Plasma proteins in human colorectal cancer compared with healthy adults

Blood plasma was taken from patients with colorectal cancer before any treatment and from healthy adults, in a search for blood biomarkers for early detection. The 14 most abundant plasma proteins were removed by antibody-based depletion before analysis.

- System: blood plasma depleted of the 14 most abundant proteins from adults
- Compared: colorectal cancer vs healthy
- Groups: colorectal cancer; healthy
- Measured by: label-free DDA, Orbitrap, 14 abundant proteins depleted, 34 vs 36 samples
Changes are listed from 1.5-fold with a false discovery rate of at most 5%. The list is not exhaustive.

Of 305 proteins compared, 1 was higher and none lower in “colorectal cancer” than in “healthy”.

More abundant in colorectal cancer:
LRG1 (Leucine-rich alpha-2-glycoprotein): 1.6×.

Leucine-rich alpha-2-glycoprotein (LRG1) is higher in colorectal cancer plasma. It is an acute-phase glycoprotein made mainly by the liver and rises in plasma with inflammation and in several cancers, so a rise is not specific to colorectal tumours.